## Serine/threonine protein kinase OSK3 (OSK3), Oryza sativa

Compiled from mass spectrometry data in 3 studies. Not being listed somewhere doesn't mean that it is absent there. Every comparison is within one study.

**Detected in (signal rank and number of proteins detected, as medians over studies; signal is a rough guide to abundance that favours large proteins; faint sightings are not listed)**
  leaf (Oryza sativa with Magnaporthe oryzae); #1000 of 2300 (1 study)
  seed; #1900 of 6000 (1 study)
  leaf; #3100 of 6200 (3 studies, 1200 to 3400)

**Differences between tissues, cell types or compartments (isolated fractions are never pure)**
  seed vs leaf, in Oryza sativa: 2.1x higher (n=3)